== SETD1A immunoprecipitation from human HEK293T cells compared with control IgG ==

Endogenous SETD1A, a histone H3 lysine 4 methyltransferase of the SET1/COMPASS complex, was immunoprecipitated from human HEK293T cells and compared with a non-specific IgG pull-down. Besides the shared WRAD core (WDR5, RBBP5, ASH2L, DPY30), SET1 complexes contain the specific subunits CXXC1 (CFP1) and WDR82. The study reports the DNA damage response ubiquitin ligase RAD18 as a new SETD1A partner.

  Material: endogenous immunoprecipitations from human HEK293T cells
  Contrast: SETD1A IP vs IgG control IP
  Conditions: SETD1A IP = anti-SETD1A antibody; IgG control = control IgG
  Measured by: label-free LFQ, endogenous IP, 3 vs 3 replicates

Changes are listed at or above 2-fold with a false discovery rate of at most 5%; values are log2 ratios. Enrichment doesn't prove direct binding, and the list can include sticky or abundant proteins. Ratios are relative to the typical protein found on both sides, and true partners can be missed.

Of 145 proteins tested, 53 were enriched.

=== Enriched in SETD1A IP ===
HSPA1A [P08107]: +2.5; TARDBP [Q13148]: +2.1; VIM [P08670]: +2.0; MATR3 [P43243]: +2.0; SF3B3 [Q15393]: +1.8; SNRPB/SNRPN [P14678]: +1.5; SNRNP70 [P08621]: +1.4; HNRNPM [P52272]: +1.4; HSPA8 [P11142]: +1.3; SNRPD1 [P62314]: +1.3; SNRPD2 [P62316]: +1.2.

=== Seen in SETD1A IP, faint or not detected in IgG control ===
RAD18 [Q9NS91]: 3/3 replicates; SETD1A [O15047]: 3/3 replicates; TMPO [P42166]: 3/3 replicates; HCFC1 [A6NEM2]: 3/3 replicates; WDR82 [Q6UXN9]: 3/3 replicates; RBBP5 [Q15291]: 3/3 replicates; DBT [P11182]: 3/3 replicates; WDR5 [P61964]: 3/3 replicates; ASH2L [Q9UBL3]: 3/3 replicates; CXXC1 [Q9P0U4]: 3/3 replicates; SNRPD3 [P62318]: 3/3 replicates; TFRC [P02786]: 3/3 replicates; PCNT [O95613]: 3/3 replicates; OGT [O15294]: 3/3 replicates; PRPF19 [Q9UMS4]: 3/3 replicates; CIT [O14578]: 3/3 replicates; EEF1G [P26641]: 3/3 replicates; DLAT [P10515]: 3/3 replicates; ARHGAP10 [A1A4S6]: 3/3 replicates; UBE2A [P49459]: 3/3 replicates; LSM14A [Q8ND56]: 3/3 replicates; DPY30 [Q9C005]: 3/3 replicates; TP53 [P04637]: 3/3 replicates; PHGDH [O43175]: 3/3 replicates; DPYSL4 [O14531]: 3/3 replicates; RPRD2 [Q5VT52]: 3/3 replicates; HRG [P04196]: 3/3 replicates.
C4A/C4B [P0C0L4]: 3/3 replicates; DPYSL5 [Q9BPU6]: 3/3 replicates; SRRM2 [Q9UQ35]: 3/3 replicates; TIGD1 [Q96MW7]: 3/3 replicates; VAPA [Q9P0L0]: 3/3 replicates; PARP1 [P09874]: 3/3 replicates; RBBP4/RBBP7 [Q09028]: 3/3 replicates; SF3B1 [O75533]: 3/3 replicates; SF3B2 [Q13435]: 3/3 replicates; ACACA [Q13085]: 3/3 replicates; FNBP1 [Q96RU3]: 3/3 replicates; PDHB [P11177]: 3/3 replicates; RILPL1 [Q5EBL4]: 3/3 replicates; BOD1L1 [Q8NFC6]: 3/3 replicates; EIF4A1/EIF4A2 [P60842]: 3/3 replicates.

Alongside the bait, the pull-down contains the SET1-specific subunits WDR82 and CXXC1, core subunits RBBP5, WDR5 and ASH2L, and HCFC1, which together define the SETD1A COMPASS complex. RAD18 was detected with the SETD1A antibody and not with control IgG, in keeping with the reported interaction. Splicing factors, hnRNPs, TDP-43 and HSP70 are enriched as well, but such abundant nuclear RNA-binding proteins are common co-purifying background.